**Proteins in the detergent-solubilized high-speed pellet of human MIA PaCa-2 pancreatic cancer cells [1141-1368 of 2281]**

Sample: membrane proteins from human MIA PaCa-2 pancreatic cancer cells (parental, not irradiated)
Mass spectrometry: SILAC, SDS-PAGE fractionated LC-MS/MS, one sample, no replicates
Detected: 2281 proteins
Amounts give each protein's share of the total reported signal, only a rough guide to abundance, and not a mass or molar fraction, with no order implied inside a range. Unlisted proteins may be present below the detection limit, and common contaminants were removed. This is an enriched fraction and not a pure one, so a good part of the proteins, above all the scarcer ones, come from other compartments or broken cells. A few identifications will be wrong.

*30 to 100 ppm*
{"gene_name": "ABHD12", "annotated_in": "endoplasmic reticulum"}
{"gene_name": "ACADM", "annotated_in": "mitochondrion"}
{"gene_name": "ACTL6A", "annotated_in": "nucleus"}
{"gene_name": "AHNAK2", "annotated_in": "nucleus"}
{"gene_name": "AKR1B1/AKR1B15", "annotated_in": "cytoplasm"}
{"gene_name": "ALDH16A1", "annotated_in": ""}
{"gene_name": "ALDH1A3", "annotated_in": "cytoplasm"}
{"gene_name": "ALDH1B1", "annotated_in": "mitochondrion"}
{"gene_name": "AQR", "annotated_in": "nucleus and nucleoplasm"}
{"gene_name": "ARHGAP1", "annotated_in": "cytoplasm"}
{"gene_name": "ARMCX3", "annotated_in": "mitochondrion and cytoplasm"}
{"gene_name": "ARPC5L", "annotated_in": "cytoplasm and cytoskeleton"}
{"gene_name": "ATAD3B", "annotated_in": "mitochondrion"}
{"gene_name": "ATP2B4/ATP2B1/ATP2B3", "annotated_in": "cell membrane and cell projection"}
{"gene_name": "ATP5IF1", "annotated_in": "mitochondrion"}
{"gene_name": "ATP6AP1", "annotated_in": "endoplasmic reticulum and cytoplasmic vesicle"}
{"gene_name": "ATP6V0D1", "annotated_in": "membrane and lysosome"}
{"gene_name": "ATP6V1G1/ATP6V1G2", "annotated_in": "apical cell membrane"}
{"gene_name": "ATXN10", "annotated_in": "cytoplasm and perinuclear region"}
{"gene_name": "BAG6", "annotated_in": "cytoplasm and cytosol"}
{"gene_name": "BCKDHA", "annotated_in": "mitochondrion"}
{"gene_name": "BID", "annotated_in": "cytoplasm and mitochondrion"}
{"gene_name": "BLVRB", "annotated_in": "cytoplasm"}
{"gene_name": "BMS1", "annotated_in": "nucleus and nucleolus"}
{"gene_name": "CAB39", "annotated_in": "cytoplasm"}
{"gene_name": "CCDC51", "annotated_in": "mitochondrion"}
{"gene_name": "CD2BP2", "annotated_in": "cytoplasm and nucleus"}
{"gene_name": "CDC5L", "annotated_in": "nucleus and cytoplasm"}
{"gene_name": "CDK7", "annotated_in": "nucleus and cytoplasm"}
{"gene_name": "CDK9", "annotated_in": "nucleus and cytoplasm"}
{"gene_name": "CLPX", "annotated_in": "mitochondrion"}
{"gene_name": "CLUH", "annotated_in": "cytoplasm and cytoplasmic granule"}
{"gene_name": "COLGALT1", "annotated_in": "endoplasmic reticulum"}
{"gene_name": "COPZ1", "annotated_in": "cytoplasm and Golgi"}
{"gene_name": "COX5B", "annotated_in": "mitochondrion"}
{"gene_name": "COX6B1", "annotated_in": "mitochondrion"}
{"gene_name": "COX7A2", "annotated_in": "mitochondrion"}
{"gene_name": "CPSF6", "annotated_in": "nucleus and nucleoplasm"}
{"gene_name": "CTSA", "annotated_in": "lysosome"}
{"gene_name": "DAZAP1", "annotated_in": "cytoplasm and nucleus"}
{"gene_name": "DBT", "annotated_in": "mitochondrion"}
{"gene_name": "DCTN3", "annotated_in": "cytoplasm and cytoskeleton"}
{"gene_name": "DCUN1D1", "annotated_in": "nucleus and cytoplasm"}
{"gene_name": "DDX42", "annotated_in": "cytoplasm and nucleus"}
{"gene_name": "DDX46", "annotated_in": "nucleus and cajal body"}
{"gene_name": "DDX50", "annotated_in": "nucleus and nucleolus"}
{"gene_name": "DDX54", "annotated_in": "nucleus and nucleolus"}
{"gene_name": "DDX6", "annotated_in": "cytoplasm and p-body"}
{"gene_name": "DHODH", "annotated_in": "mitochondrion"}
{"gene_name": "DNAAF10", "annotated_in": "dynein axonemal particle"}
{"gene_name": "DNMT1", "annotated_in": "nucleus"}
{"gene_name": "DNTTIP2", "annotated_in": "nucleus and nucleolus"}
{"gene_name": "EBP", "annotated_in": "endoplasmic reticulum and nucleus"}
{"gene_name": "EIF4B", "annotated_in": ""}
{"gene_name": "EIF4G2", "annotated_in": ""}
{"gene_name": "ELOB", "annotated_in": "nucleus"}
{"gene_name": "EMC3", "annotated_in": "endoplasmic reticulum"}
{"gene_name": "EPHA2", "annotated_in": "cell membrane and cell projection"}
{"gene_name": "ERAL1", "annotated_in": "mitochondrion"}
{"gene_name": "ERLIN1", "annotated_in": "endoplasmic reticulum"}
{"gene_name": "ERP44", "annotated_in": "endoplasmic reticulum"}
{"gene_name": "ETFA", "annotated_in": "mitochondrion"}
{"gene_name": "EWSR1", "annotated_in": "nucleus and cytoplasm"}
{"gene_name": "EXOC2", "annotated_in": "midbody and midbody ring"}
{"gene_name": "EXOSC6", "annotated_in": "cytoplasm and nucleus"}
{"gene_name": "FDPS", "annotated_in": "cytoplasm"}
{"gene_name": "FIS1", "annotated_in": "mitochondrion and peroxisome"}
{"gene_name": "GADD45GIP1", "annotated_in": "mitochondrion and nucleus"}
{"gene_name": "GLB1", "annotated_in": "lysosome and cytoplasm"}
{"gene_name": "GNE", "annotated_in": "cytoplasm and cytosol"}
{"gene_name": "GPS1", "annotated_in": "cytoplasm and nucleus"}
{"gene_name": "GPX8", "annotated_in": "membrane"}
{"gene_name": "GRSF1", "annotated_in": "mitochondrion and cytoplasm"}
{"gene_name": "GRWD1", "annotated_in": "nucleus and nucleolus"}
{"gene_name": "GSN", "annotated_in": "cytoplasm and cytoskeleton"}
{"gene_name": "GYG1", "annotated_in": "cytoplasm and nucleus"}
{"gene_name": "HEBP1", "annotated_in": "cytoplasm"}
{"gene_name": "HLA-B", "annotated_in": "cell membrane and endoplasmic reticulum"}
{"gene_name": "HMGA1", "annotated_in": "nucleus and chromosome"}
{"gene_name": "HPRT1", "annotated_in": "cytoplasm"}
{"gene_name": "HS2ST1", "annotated_in": "Golgi"}
{"gene_name": "IDH3B", "annotated_in": "mitochondrion"}
{"gene_name": "ILKAP", "annotated_in": "cytoplasm"}
{"gene_name": "IMPDH1", "annotated_in": "cytoplasm and nucleus"}
{"gene_name": "KIF4A", "annotated_in": "nucleus and cytoplasm"}
{"gene_name": "KPNA3", "annotated_in": "cytoplasm and nucleus"}
{"gene_name": "LAMTOR1", "annotated_in": "lysosome and late endosome membrane"}
{"gene_name": "LAP3", "annotated_in": "cytoplasm"}
{"gene_name": "LARP1", "annotated_in": "cytoplasm and cytoplasmic granule"}
{"gene_name": "LBR", "annotated_in": "nucleus and endoplasmic reticulum"}
{"gene_name": "LIG3", "annotated_in": "mitochondrion and nucleus"}
{"gene_name": "LSM4", "annotated_in": "nucleus"}
{"gene_name": "MACROH2A2", "annotated_in": "nucleus and chromosome"}
{"gene_name": "MANF", "annotated_in": "secreted and endoplasmic reticulum"}
{"gene_name": "MARCKSL1", "annotated_in": "cytoplasm and cytoskeleton"}
{"gene_name": "MBLAC2", "annotated_in": "endoplasmic reticulum and cell membrane"}
{"gene_name": "METAP1", "annotated_in": "cytoplasm"}
{"gene_name": "MMS19", "annotated_in": "nucleus and cytoplasm"}
{"gene_name": "MOB1A/MOB1B", "annotated_in": ""}
{"gene_name": "MPDU1", "annotated_in": "membrane"}
{"gene_name": "MRPL14", "annotated_in": "mitochondrion"}
{"gene_name": "MRPL18", "annotated_in": "mitochondrion"}
{"gene_name": "MRPL20", "annotated_in": "mitochondrion"}
{"gene_name": "MRPL22", "annotated_in": "mitochondrion"}
{"gene_name": "MRPL37", "annotated_in": "mitochondrion"}
{"gene_name": "MRPS16", "annotated_in": "mitochondrion"}
{"gene_name": "MRPS17", "annotated_in": "mitochondrion"}
{"gene_name": "MRPS30", "annotated_in": "mitochondrion"}
{"gene_name": "MRPS6", "annotated_in": "mitochondrion"}
{"gene_name": "MSH6", "annotated_in": "nucleus and chromosome"}
{"gene_name": "MT-ATP8", "annotated_in": "mitochondrion"}
{"gene_name": "MTA2", "annotated_in": "nucleus"}
{"gene_name": "NCAPG", "annotated_in": "nucleus and cytoplasm"}
{"gene_name": "NCKAP1", "annotated_in": "cell membrane and cell projection"}
{"gene_name": "NDUFA4", "annotated_in": "mitochondrion"}
{"gene_name": "NDUFA5", "annotated_in": "mitochondrion"}
{"gene_name": "NDUFAF4", "annotated_in": "mitochondrion and membrane"}
{"gene_name": "NDUFB11", "annotated_in": "mitochondrion"}
{"gene_name": "NDUFS7", "annotated_in": "mitochondrion"}
{"gene_name": "NDUFS8", "annotated_in": "mitochondrion"}
{"gene_name": "NDUFV2", "annotated_in": "mitochondrion"}
{"gene_name": "NGDN", "annotated_in": "nucleus and nucleolus"}
{"gene_name": "NHP2", "annotated_in": "nucleus and nucleolus"}
{"gene_name": "NIPSNAP2", "annotated_in": "mitochondrion"}
{"gene_name": "NOMO1/NOMO3/NOMO2", "annotated_in": "endoplasmic reticulum"}
{"gene_name": "NOP10", "annotated_in": "nucleus and nucleolus"}
{"gene_name": "NPEPPS", "annotated_in": "cytoplasm and cytosol"}
{"gene_name": "NUDT5", "annotated_in": "nucleus"}
{"gene_name": "NUP107", "annotated_in": "nucleus and nuclear pore complex"}
{"gene_name": "NUP133", "annotated_in": "nucleus and nuclear pore complex"}
{"gene_name": "NUP62", "annotated_in": "nucleus and nuclear pore complex"}
{"gene_name": "ORC4", "annotated_in": "nucleus"}
{"gene_name": "ORC5", "annotated_in": "nucleus and chromosome"}
{"gene_name": "PAM16", "annotated_in": "mitochondrion"}
{"gene_name": "PCMT1", "annotated_in": "cytoplasm and cytosol"}
{"gene_name": "PDHX", "annotated_in": "mitochondrion"}
{"gene_name": "PDIA5", "annotated_in": "endoplasmic reticulum"}
{"gene_name": "PDS5B", "annotated_in": "nucleus"}
{"gene_name": "PEX11B", "annotated_in": "peroxisome"}
{"gene_name": "PICALM", "annotated_in": "cell membrane and membrane"}
{"gene_name": "PLCB3", "annotated_in": "cytoplasm and membrane"}
{"gene_name": "PMPCB", "annotated_in": "mitochondrion"}
{"gene_name": "PNN", "annotated_in": "nucleus and cell junction"}
{"gene_name": "POLR1A", "annotated_in": "nucleus and nucleolus"}
{"gene_name": "PON2", "annotated_in": "membrane"}
{"gene_name": "PPID", "annotated_in": "cytoplasm and nucleus"}
{"gene_name": "PPIE", "annotated_in": "nucleus"}
{"gene_name": "PPIH", "annotated_in": "nucleus and cytoplasm"}
{"gene_name": "PPP2R5E", "annotated_in": "cytoplasm"}
{"gene_name": "PRAF2", "annotated_in": "endosome membrane"}
{"gene_name": "PRKRA", "annotated_in": "cytoplasm and perinuclear region"}
{"gene_name": "PRP4K", "annotated_in": "nucleus and chromosome"}
{"gene_name": "PRXL2A", "annotated_in": "cytoplasm and secreted"}
{"gene_name": "PSMD10", "annotated_in": "cytoplasm and nucleus"}
{"gene_name": "PSMG2", "annotated_in": "nucleus"}
{"gene_name": "PSPC1", "annotated_in": "nucleus and nucleolus"}
{"gene_name": "PTMA", "annotated_in": "nucleus"}
{"gene_name": "PTPN1", "annotated_in": "endoplasmic reticulum"}
{"gene_name": "PURB", "annotated_in": "nucleus"}
{"gene_name": "RAB3GAP2", "annotated_in": "cytoplasm and endoplasmic reticulum"}
{"gene_name": "RAC1", "annotated_in": "cell membrane and melanosome"}
{"gene_name": "RANBP2/RGPD3/RGPD5/…", "annotated_in": "nucleus and nuclear pore complex"}
{"gene_name": "RBBP7", "annotated_in": "nucleus"}
{"gene_name": "RCC2", "annotated_in": "nucleus and nucleolus"}
{"gene_name": "RETSAT", "annotated_in": "endoplasmic reticulum"}
{"gene_name": "RIOX2", "annotated_in": "nucleus and nucleolus"}
{"gene_name": "RMDN1", "annotated_in": "cytoplasm and cytoskeleton"}
{"gene_name": "RPA3", "annotated_in": "nucleus"}
{"gene_name": "RPL39P5/RPL39", "annotated_in": ""}
{"gene_name": "RPL7L1", "annotated_in": ""}
{"gene_name": "RPRD1A", "annotated_in": "nucleus"}
{"gene_name": "RRP1B", "annotated_in": "nucleus and nucleolus"}
{"gene_name": "RTN4IP1", "annotated_in": "mitochondrion"}
{"gene_name": "SART1", "annotated_in": "nucleus"}
{"gene_name": "SBDS", "annotated_in": "cytoplasm and nucleus"}
{"gene_name": "SCARB2", "annotated_in": "lysosome"}
{"gene_name": "SEC13", "annotated_in": "cytoplasmic vesicle and copii-coated vesicle membrane"}
{"gene_name": "SEC61A1/SEC61A2", "annotated_in": "endoplasmic reticulum"}
{"gene_name": "SEPTIN11", "annotated_in": "cytoplasm and cytoskeleton"}
{"gene_name": "SERPINB6", "annotated_in": "cytoplasm"}
{"gene_name": "SF3B6", "annotated_in": "nucleus"}
{"gene_name": "SGTA", "annotated_in": "cytoplasm and nucleus"}
{"gene_name": "SIGMAR1", "annotated_in": "nucleus and cytoplasmic vesicle"}
{"gene_name": "SMC4", "annotated_in": "nucleus and cytoplasm"}
{"gene_name": "SMCHD1", "annotated_in": "chromosome"}
{"gene_name": "SNX2", "annotated_in": "early endosome membrane and cell projection"}
{"gene_name": "SNX6", "annotated_in": "early endosome and early endosome membrane"}
{"gene_name": "SOAT1", "annotated_in": "endoplasmic reticulum"}
{"gene_name": "SPCS3", "annotated_in": "endoplasmic reticulum"}
{"gene_name": "SPOUT1", "annotated_in": "cytoplasm and cytoskeleton"}
{"gene_name": "SPR", "annotated_in": "cytoplasm"}
{"gene_name": "SQOR", "annotated_in": "mitochondrion"}
{"gene_name": "SRC/YES1/FYN/…", "annotated_in": "cell membrane and mitochondrion"}
{"gene_name": "SRRM2", "annotated_in": "nucleus"}
{"gene_name": "STK26/STK24/STK25", "annotated_in": "cytoplasm and Golgi"}
{"gene_name": "STX8", "annotated_in": "membrane"}
{"gene_name": "STXBP3", "annotated_in": "cytoplasm and cytosol"}
{"gene_name": "SUPT6H", "annotated_in": "nucleus"}
{"gene_name": "TAF15", "annotated_in": "nucleus and cytoplasm"}
{"gene_name": "TBL2", "annotated_in": ""}
{"gene_name": "TCERG1", "annotated_in": "nucleus"}
{"gene_name": "TGM2", "annotated_in": "cytoplasm and cytosol"}
{"gene_name": "THOC3", "annotated_in": "nucleus"}
{"gene_name": "THOC5", "annotated_in": "nucleus and cytoplasm"}
{"gene_name": "TNPO3", "annotated_in": "nucleus and cytoplasm"}
{"gene_name": "TOP2B", "annotated_in": "nucleus and nucleolus"}
{"gene_name": "TP53", "annotated_in": "cytoplasm and nucleus"}
{"gene_name": "TPD52", "annotated_in": ""}
{"gene_name": "TRAPPC3", "annotated_in": "Golgi and endoplasmic reticulum"}
{"gene_name": "TWF2", "annotated_in": "cytoplasm and cytoskeleton"}
{"gene_name": "UBAP2L", "annotated_in": "nucleus and chromosome"}
{"gene_name": "UBE2M", "annotated_in": ""}
{"gene_name": "UBE2N/UBE2NL", "annotated_in": "nucleus and cytoplasm"}
{"gene_name": "UBR4", "annotated_in": "cytoplasm and cytoskeleton"}
{"gene_name": "UQCRB", "annotated_in": "mitochondrion"}
{"gene_name": "USP10", "annotated_in": "cytoplasm and nucleus"}
{"gene_name": "UTP4", "annotated_in": "nucleus and nucleolus"}
{"gene_name": "VAT1", "annotated_in": "cytoplasm and mitochondrion"}
{"gene_name": "VPS29", "annotated_in": "cytoplasm and membrane"}
{"gene_name": "WDR18", "annotated_in": "nucleus and nucleolus"}
{"gene_name": "WDR26", "annotated_in": "cytoplasm and nucleus"}
{"gene_name": "WDR5", "annotated_in": "nucleus"}
{"gene_name": "WDR55", "annotated_in": "nucleus and nucleolus"}
{"gene_name": "WDR77", "annotated_in": "nucleus and cytoplasm"}
{"gene_name": "WDR82", "annotated_in": "nucleus and chromosome"}
{"gene_name": "XRN2", "annotated_in": "nucleus and nucleolus"}
{"gene_name": "ZC3H15", "annotated_in": "cytoplasm and nucleus"}
{"gene_name": "ZMPSTE24", "annotated_in": "endoplasmic reticulum and nucleus"}